**Monooxygenase (TCDM_03990), Trypanosoma cruzi**

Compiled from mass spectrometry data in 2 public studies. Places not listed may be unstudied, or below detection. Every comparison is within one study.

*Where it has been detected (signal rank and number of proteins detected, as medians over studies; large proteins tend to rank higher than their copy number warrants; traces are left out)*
• cultured cells (Trypanosoma cruzi with Rattus norvegicus): no. 540 of 3100 (1 study)
• cultured cells: no. 1000 of 3400 (2 studies, 940 to 1100)

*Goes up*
• amastigotes vs epimastigotes, in Trypanosoma cruzi Sylvio X10 amastigotes purified from infected H9-C2 cardiomyocyte cultures vs Trypanosoma cruzi Sylvio X10 epimastigotes from axenic culture: 2.2× (n=4)
• cell-derived trypomastigotes vs epimastigotes, in Trypanosoma cruzi Sylvio X10 cell culture-derived trypomastigotes from infected H9-C2 cardiomyocyte cultures vs Trypanosoma cruzi Sylvio X10 epimastigotes from axenic culture: 1.3× (n=4)